# Fcer1g (High affinity immunoglobulin epsilon receptor subunit gamma) in Mus musculus [P20491]

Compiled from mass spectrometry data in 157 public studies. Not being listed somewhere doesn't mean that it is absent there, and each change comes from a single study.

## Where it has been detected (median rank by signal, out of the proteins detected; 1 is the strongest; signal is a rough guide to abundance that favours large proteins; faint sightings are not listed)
- splenic red pulp macrophages | #52 of 6400 (1 study)
- cecal submucosal edema | #90 of 2100 (1 study)
- mast cells | #180 of 6600 (1 study)
- peritoneal macrophages | #220 of 6800 (1 study)
- hematopoietic progenitor cells | #220 of 6600 (1 study)
- Hoxb8-derived neutrophils | #210 of 3900 (1 study)
- liver-recruited macrophages | #240 of 4600 (1 study)
- peritoneal mast cells | #290 of 4700 (1 study)
- microglia | #340 of 6000 (9 studies, middle half 250 to 370)
- Hoxb8-derived macrophages | #320 of 5100 (2 studies, 260 to 380)
- spinal cord macrophages | #460 of 8400 (1 study)
- bone marrow-derived macrophages (Mus musculus with Mycobacterium avium) | #290 of 2100 (1 study)
- macrophages | #520 of 5500 (2 studies, 500 to 540)
- J774A.1 cells | #590 of 5900 (1 study)
- gonadal white adipocytes | #780 of 7600 (1 study)
- bone marrow-derived dendritic cells | #480 of 2900 (2 studies, 420 to 540)
- alveolar macrophages | #640 of 4000 (1 study)
- cultured microglia | #910 of 7000 (1 study)
- BMA3.1A7 cells | #820 of 5500 (1 study)
- bone marrow inflammatory monocytes | #910 of 6700 (1 study)
- bone marrow-derived macrophages | #760 of 4300 (12 studies, middle half 360 to 1400)
- femur | #940 of 6200 (1 study)
- bone marrow neutrophils | #730 of 3700 (2 studies, 470 to 990)
- Hoxb8 progenitor cells | #830 of 4800 (1 study)
- myeloid-derived suppressor cells | #220 of 340 (1 study)
- natural killer cells | #830 of 4600 (2 studies, 59 to 1600)
- blood basophils | #760 of 3700 (1 study)
- immortalized bone marrow-derived macrophages | #850 of 4400 (5 studies, 390 to 3100)
- pelvis | #1000 of 6100 (1 study)
- monocytic MDSCs | #560 of 1900 (1 study)
- bone marrow-derived dendritic cells (Mus musculus with Murine coronavirus) | #660 of 2600 (1 study)
- kidney abscess (Mus musculus with Staphylococcus aureus) | #630 of 2100 (1 study)
- Hoxb8-FL cells | #710 of 2600 (1 study)
- forearm bone | #1200 of 6400 (1 study)
- immortalized macrophages | #850 of 3400 (2 studies, 120 to 1600)
- pancreatic ductal adenocarcinoma xenograft (Homo sapiens with Mus musculus) | #800 of 2800 (1 study)
- bone marrow | #1300 of 6200 (3 studies, 1100 to 1600)
- calvaria | #1100 of 4600 (1 study)
- N9 microglia | #1300 of 6300 (1 study)
- peritoneal exudate cells | #1200 of 4700 (1 study)
- synovial fluid | #760 of 2000 (1 study)
- RAW264.7 cells | #1400 of 5300 (3 studies, 1200 to 2700)
- BV-2 cells | #1500 of 6100 (4 studies, 500 to 3100)
- neuroblastoma tumor | #1800 of 8200 (2 studies, 1400 to 2200)
- lung neutrophils | #1300 of 3800 (1 study)
- preosteoclasts | #1600 of 5600 (1 study)
- blood myeloid cells | #1800 of 6000 (1 study)
- osteoclasts | #1400 of 3400 (1 study)
- spleen | #2300 of 8100 (7 studies, 660 to 2900)
- IMG microglial cells | #2400 of 7700 (2 studies, 1100 to 3700)
- epididymal white adipose tissue | #2400 of 6700 (2 studies, 2300 to 2500)
- leukemia stem cells | #2300 of 6100 (2 studies, 400 to 4200)
- Y1 cells | #1800 of 3400 (1 study)
- Ba/F3 cells | #2400 of 5700 (1 study)
- subcutaneous white adipose tissue | #2500 of 6100 (3 studies, 1800 to 3700)
- AML cells | #2500 of 5600 (1 study)
- aorta | #2400 of 4800 (1 study)
- lung tumor | #2500 of 5500 (1 study)
- cortical GFP-negative cells | #2000 of 3200 (1 study)
- bone marrow monocytes | #2300 of 4100 (1 study)
- back skin | #2300 of 3600 (1 study)
- skin | #2900 of 5500 (2 studies, 1300 to 4600)
- intestine | #3500 of 7800 (2 studies, 3400 to 3700)
- liver | #3200 of 6100 (24 studies, middle half 2700 to 3500)
- Th17 cells | #3200 of 6000 (1 study)
- lung | #3400 of 6500 (8 studies, middle half 2600 to 3900)
- thymus | #3900 of 7900 (2 studies, 2900 to 4900)
- colon | #4200 of 8800 (3 studies, 1600 to 4500)
- blood progenitor cells | #4200 of 8300 (1 study)
- colon (Mus musculus with Citrobacter rodentium) | #3200 of 4700 (1 study)
- gonadal adipose tissue | #3800 of 6400 (1 study)
- brain | #4300 of 8300 (1 study)
- brown adipose tissue | #3400 of 5200 (2 studies, 3000 to 3800)
- cerebral cortex | #3900 of 6800 (1 study)
- subcutaneous adipose tissue | #3900 of 6200 (2 studies, 2100 to 5700)
- visceral adipose tissue | #4700 of 8700 (1 study)
- stomach | #4800 of 7700 (3 studies, 4400 to 5100)
- pancreas | #4900 of 7900 (1 study)
- ovary | #5000 of 7900 (1 study)
- large intestine | #5100 of 7300 (1 study)

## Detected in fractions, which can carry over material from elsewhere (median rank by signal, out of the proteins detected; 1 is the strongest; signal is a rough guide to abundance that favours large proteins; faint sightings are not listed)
- RAW264.7 cells, exosomes | #37 of 790 (1 study)
- RAW264.7 cells, phagosomes | #93 of 2800 (1 study)
- bone marrow-derived macrophages, phagosomes | #130 of 2100 (1 study)
- RAW264.7 cells, extracellular vesicles | #160 of 930 (1 study)
- bone marrow, membranes | #490 of 8500 (1 study)
- brain microvessels, microvascular fragments | #540 of 9100 (1 study)
- COPI vesicles | #160 of 560 (1 study)
- bone marrow-derived dendritic cells, phagosomes | #560 of 2300 (1 study)
- bone marrow neutrophils, neutrophil extracellular traps | #860 of 4600 (1 study)
- bone marrow neutrophils, neutrophil extracellular traps (Mus musculus with SFTS virus) | #850 of 4200 (1 study)
- J774 macrophages, light membranes | #740 of 3100 (1 study)
- MH-S cells, extracellular vesicles | #910 of 4300 (1 study)
- gonadal white adipocytes, culture medium | #1900 of 6900 (1 study)

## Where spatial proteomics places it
- mitochondrion (UniProt gives cell membrane) | liver

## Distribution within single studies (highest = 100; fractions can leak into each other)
- lung 100, spleen 28
- microglia 100, BV-2 cells 42, cultured microglia 25
- spleen 100, bone marrow 62, lung 25, subcutaneous white adipose tissue 21, down to brain 7

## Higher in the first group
- high-fat diet vs normal chow diet — aorta arch of adult male Ldlr-/- mice — 16-fold (n=5)
- TLR9 ligand added vs none, in wild-type B cells stimulated with anti-IgM and anti-CD40 — splenic CD23+ B cells from mice, purified and stimulated in vitro — 1.6-fold (n=4)
- Compound 27 Elovl1 inhibitor (5 days) vs vehicle — cytoplasmic fraction of bone marrow cells from INR leukemic mice co-cultured with bone marrow endothelial cells — 2.8-fold (n=3)
- Compound 27 Elovl1 inhibitor (7 days) vs vehicle — membrane fraction of bone marrow cells from INR leukemic mice co-cultured with bone marrow endothelial cells — 2.2-fold (n=3)
- CD3/CD28 activation for 24 h vs non-stimulated, empty vector — primary CD4+ T cells from mice transduced with an empty vector — quantified only in Control 24 h (n=4)
- CD3/CD28 activation for 48 h vs non-stimulated, empty vector — primary CD4+ T cells from mice transduced with an empty vector — quantified only in Control 48 h (n=4)
- Dot1l knockout vs wild type — mouse CD8 T cells activated and expanded in culture for 8 days — 7.9-fold (n=4)
- SGC-0946 vs DMSO — mouse CD8 T cells activated and expanded in culture for 8 days — 2.8-fold (n=4)
- RDEB vs wild type, 10 weeks old — forepaws of mice — 5.3-fold (n=3)
- medium from Atg7 knockout adipocytes vs medium from wild type adipocytes, both on high-fat diet — medium conditioned for 24 h by gonadal white adipose tissue adipocytes from high-fat-diet-fed mice — 1.7-fold (n=4)
- heterozygous Chchd10 mutant knock-in vs wild type — heart tissue of mice — 3.8-fold (n=4)
- day 4 neutrophils vs day 0 progenitors, control cells — neutrophils differentiated from mouse Hoxb8 cells for 4 days vs mouse Hoxb8 cell-derived progenitors, before differentiation — 5.2-fold (n=3)
- LPS (12 h) vs untreated — immortalised bone marrow-derived macrophages (iBMDM) from mice, control sgRNA — 1.7-fold (n=4)
- LPS (6 h) vs untreated — immortalized mouse macrophages (wild type) — 1.6-fold (n=3)
- LPS (24 h) vs untreated — immortalized mouse macrophages (wild type) — 1.9-fold (n=3)
- LPS (24 h) vs untreated, in MARCKS knockout cells — immortalized mouse macrophages with CRISPR MARCKS knockout — 1.7-fold (n=3)
- Coxiella burnetii infection vs uninfected — extracellular vesicles from J774 mouse macrophage cultures — 2.2-fold
- 4 weeks vs 1 week of age — kidney of C57BL/6J mice — 1.6-fold (n=10)
- liver-specific Uox knockout vs control — kidney of mice with hepatocyte-specific Uox deletion and control mice — 3-fold (n=6)
- CDAHFD vs regular chow — liver of mice — 1.8-fold (n=6)
- CCl4 vs olive oil control — liver of male C57BL/6 mice — 1.6-fold (n=3)
- advanced NASH (fibrotic) vs normal — liver of mice — 1.9-fold (n=8)
- C26 tumour-bearing cachexia vs PBS control, both vehicle-treated — liver of adult male CD2F1 mice — 1.9-fold (n=4)
- fast food-mimicking diet vs low-fat diet, both at 22 °C for 16 weeks — liver of adult male mice — 1.9-fold (n=6)
- fast food-mimicking diet vs low-fat diet, both at 22 °C for 24 weeks — liver of adult male mice — 2.4-fold (n=6)
- high-fat diet vs normal chow diet — liver of mice — 1.7-fold (n=8)
- bleomycin-induced fibrosis at day 28 vs healthy day 0 — lung tissue of mice — 1.5-fold (n=4)
- bleomycin (21 days) vs PBS, in wild type — lung of adult C57BL/6J mice — 1.6-fold (n=3)
- LPS (100 ng/ml, 24 h) vs untrained — macrophages differentiated in culture from mouse Hoxb8 progenitors with M-CSF — 2.1-fold (n=4)
- poly(I:C) (10 µg/ml, 24 h) vs untrained — macrophages differentiated in culture from mouse Hoxb8 progenitors with M-CSF — 2.3-fold (n=4)
- IL-4 vs untreated — cultured primary mouse mast cells — 2.1-fold (n=4)
- IgE and IL-4 vs untreated — cultured primary mouse mast cells — 3.6-fold (n=4)
- IL-4 and IL-33 vs untreated — cultured primary mouse mast cells — 2.5-fold (n=4)
- IgE, IL-4 and IL-33 vs untreated — cultured primary mouse mast cells — 3.1-fold (n=4)
- CpG vs mock — MutuDC dendritic cell line from mouse — 6.7-fold (n=3)
- cerulein-induced acute pancreatitis vs sham — pancreas of mice — 3.2-fold (n=6)
- IFN-γ and LPS (24 h) vs untreated — mouse RAW264.7 macrophage cell line — 2.6-fold (n=3, technical repeats)
- Mycobacterium abscessus infection vs uninfected — microvesicles isolated from culture medium of mouse RAW 264.7 macrophages — 1.8-fold (n=3)
- Pkp2 conditional knockout vs control — right ventricle of mice — 2.5-fold (n=5)
- chronic hypoxia vs standard chow diet (normoxia) — right ventricle of adult mice — quantified only in RV hypoxia (n=4)
- imiquimod with vehicle gel vs vehicle gel only — back skin of adult mice — 3.8-fold (n=6)
- 4 weeks vs 1 week of age — spleen of C57BL/6J mice — 2.2-fold (n=10)
- smooth muscle-specific LRP1 knockout vs wild type — superior mesenteric artery of 14-week-old mice — quantified only in LRP1 knockout (n=4)
- hypoxia vs normoxia, wild type — murine T cells — 2-fold (n=4)

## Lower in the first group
- FOXK1 overexpression vs empty vector, both activated with CD3/CD28 for 48 h — primary CD4+ T cells from mice transduced with a Foxk1 vector vs primary CD4+ T cells from mice transduced with an empty vector — 1.6-fold (n=4)
- CD3/CD28 stimulation for 48 h vs not stimulated, Foxk1 knockout — CD8+ T cells from wild-type mice — quantified only in KO unstimulated (n=4)
- high-fat diet-induced obesity vs chow-fed control — inguinal white adipose tissue of adult male C57BL/6J mice — 2.4-fold (n=5)
- NPLC0393 vs no NPLC0393, both with CCl4 — liver of male C57BL/6 mice — 1.6-fold (n=3)
- 24 h 2D culture of primary hepatocytes vs whole liver — primary hepatocytes isolated from liver of adult male C57BL/6NTac mice and 2D-cultured vs liver of adult male C57BL/6NTac mice — quantified only in Liver (n=8)
- Psmb7 knockout vs ROSA control knockout, both stimulated with LPS — RAW264.7-Dox-Cas9 mouse macrophage cells with Cas9 induced by doxycycline — 1.6-fold (n=3)
- zileuton vs vehicle gel, both with imiquimod — back skin of adult mice — 1.9-fold (n=6)
- cligosiban vs vehicle gel, both with imiquimod — back skin of adult mice — 1.6-fold (n=6)

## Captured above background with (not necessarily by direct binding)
- CD3ζ-OST pull-down vs untagged control, both stimulated with G4 for 30 s — Strep-Tactin pull-downs from short-term expanded OT-I CD8+ T cells of mice — quantified only in CD3z bait G4 30 s (n=3)
- hydroxylamine-treated vs no-hydroxylamine control, LPS-stimulated cells — acyl-biotin exchange pull-downs from immortalized mouse bone marrow-derived macrophages — quantified only in LPS HA+ (n=3)

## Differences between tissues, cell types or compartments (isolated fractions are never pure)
- FnBPA5-positive vs FnBPA5-negative regions — Salmonella-infected cecal mucosa of adult C57BL/6 mice, laser-capture microdissected, day 3 after infection — 5-fold higher (n=4)
- abscess vs cortex, 4 days post infection — Mus musculus — quantified only in Abscess 4 dpi (n=3)
- lung vs kidney — Mus musculus — quantified only in lung (n=3)
- sorted mast cells vs total peritoneal exudate cells — Mus musculus — 4.9-fold higher (n=6)
- exosomes vs parental cell lysate — Mus musculus T-cell blasts — quantified only in CD4 exosomes (n=3)

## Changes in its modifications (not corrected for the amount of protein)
- Y65 phosphorylation (P20491): partial hepatectomy vs control — liver of mice — 2.3-fold higher (n=7)
- Y76 phosphorylation (P20491): ruxolitinib and EPO vs EPO alone, wild-type JAK2 — mouse Ba/F3 pro-B cells expressing JAK2 — 1.5-fold lower (n=4)